At2g37240 – Thioredoxin-like protein AAED1, chloroplastic, Arabidopsis thaliana

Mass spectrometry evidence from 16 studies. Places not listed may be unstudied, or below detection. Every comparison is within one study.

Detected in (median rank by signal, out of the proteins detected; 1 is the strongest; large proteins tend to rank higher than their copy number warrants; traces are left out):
whole plant — no. 2800 of 7500 (2 studies, 2100 to 3500)
shoot — no. 2500 of 6000 (3 studies, 2500 to 4000)
leaf — no. 1900 of 3400 (2 studies, 1800 to 2100)
rosette — no. 2300 of 4600 (2 studies, 2100 to 2500)
seedling — no. 2500 of 5600 (6 studies, 2200 to 2800)
leaf epidermis — no. 2500 of 3700 (1 study)

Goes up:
24 h white light vs 0 h (etiolated), in whole seedlings of Arabidopsis thaliana Col-0 grown 3 days in the dark: 9.4-fold (n=3)
48 h white light vs 0 h (etiolated), in whole seedlings of Arabidopsis thaliana Col-0 grown 3 days in the dark: 11-fold (n=3)
72 h white light vs 0 h (etiolated), in whole seedlings of Arabidopsis thaliana Col-0 grown 3 days in the dark: 19-fold (n=3)
96 h white light vs 0 h (etiolated), in whole seedlings of Arabidopsis thaliana Col-0 grown 3 days in the dark: 18-fold (n=3)

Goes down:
pNHP1 line vs wild type, in leaves of 28-day-old Arabidopsis thaliana plants: 1.5-fold (n=3)
pNHP2 line vs wild type, in leaves of 28-day-old Arabidopsis thaliana plants: 1.5-fold (n=3)
cycloheximide (24 h) vs no cycloheximide (24 h), wild type, in 15-day-old Arabidopsis thaliana Col-0 seedlings grown on MS agar with 1% sucrose: 1.5-fold (n=5)